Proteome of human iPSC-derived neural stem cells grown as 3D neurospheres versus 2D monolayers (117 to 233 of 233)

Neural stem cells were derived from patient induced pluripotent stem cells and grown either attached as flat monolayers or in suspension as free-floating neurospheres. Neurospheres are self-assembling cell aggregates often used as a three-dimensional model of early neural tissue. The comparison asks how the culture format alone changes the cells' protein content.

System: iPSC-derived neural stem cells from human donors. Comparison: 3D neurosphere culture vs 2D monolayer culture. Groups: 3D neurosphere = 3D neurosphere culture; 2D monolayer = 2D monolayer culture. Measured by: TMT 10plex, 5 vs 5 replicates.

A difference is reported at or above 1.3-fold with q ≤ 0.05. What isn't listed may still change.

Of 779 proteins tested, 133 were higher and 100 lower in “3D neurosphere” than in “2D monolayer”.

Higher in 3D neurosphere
gene,factor
CTNNA2,1.6×
PFDN6,1.6×
GPI,1.6×
ARF4,1.6×
GSTP1,1.6×
LASP1,1.5×
YWHAH,1.5×
TBCA,1.5×
RAB5C,1.5×
RAB6A,1.5×
H3C1,1.5×
MTPN,1.5×
PAK1,1.5×
SPTAN1,1.5×
MAPRE2,1.5×
ALDOC,1.5×
GNAS,1.5×
PGRMC1,1.5×
EIF4A2,1.5×
HSPA1B,1.5×
UBA1,1.5×
PTMS,1.5×
PCMT1,1.5×
SOD1,1.5×
GDI2,1.5×
ATP1A3,1.5×
CTNND2,1.5×
DYNC1H1,1.5×
DDAH1,1.5×
SLC25A3,1.4×
CRABP1,1.4×
DPYSL4,1.4×
YWHAQ,1.4×
PRKAR2B,1.4×
SNCA,1.4×
ELOB,1.4×
RHOA,1.4×
DPYSL5,1.4×
PSMB3,1.4×
GOT1,1.4×
PEBP1,1.4×
GNAI3,1.4×
CALM3,1.4×
ELAVL4,1.4×
SEPTIN7,1.4×
SCRN1,1.4×
PFKM,1.4×
GRB2,1.4×
FABP5,1.4×
ARL3,1.4×
EEF1A2,1.4×
VPS26B,1.4×
AHCYL2,1.4×
ATP6V1B2,1.4×
DYNC1I2,1.4×
PAFAH1B1,1.4×
CIRBP,1.4×
CAPZA1,1.4×
PAK2,1.3×
MXRA7,1.3×
PSMA7,1.3×
CLIC1,1.3×
FDPS,1.3×
PKM,1.3×
DCTN2,1.3×
LANCL1,1.3×
ACTR3,1.3×
PRDX2,1.3×
ADD1,1.3×
GLOD4,1.3×
YWHAE,1.3×
XRCC6,1.3×
GNB2,1.3×
GNB1,1.3×
PSAP,1.3×

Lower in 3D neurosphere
symbol,factor
RPS23,1.4×
RPL23,1.4×
DKC1,1.4×
RPS5,1.4×
CBX3,1.4×
FUBP3,1.4×
RPL30,1.4×
EIF2S1,1.4×
RPS26,1.4×
RBBP7,1.4×
EIF3F,1.4×
HNRNPA1,1.4×
STOML2,1.4×
FUS,1.4×
RPS8,1.4×
RSF1,1.4×
SF3A2,1.4×
ZNF326,1.4×
SRSF7,1.4×
RPL18A,1.4×
ATP5F1B,1.4×
SNU13,1.4×
RPS18,1.3×
ALDH18A1,1.3×
RPS25,1.3×
RPL10,1.3×
SRRM1,1.3×
TCEA1,1.3×
RBMX,1.3×
NONO,1.3×
RNPS1,1.3×
LSS,1.3×
RPL19,1.3×
DDX3X,1.3×
FBL,1.3×
GAR1,1.3×
SERPINH1,1.3×
RPS4X,1.3×
SNRNP200,1.3×
RPL32,1.3×
TIA1,1.3×
CALR,1.3×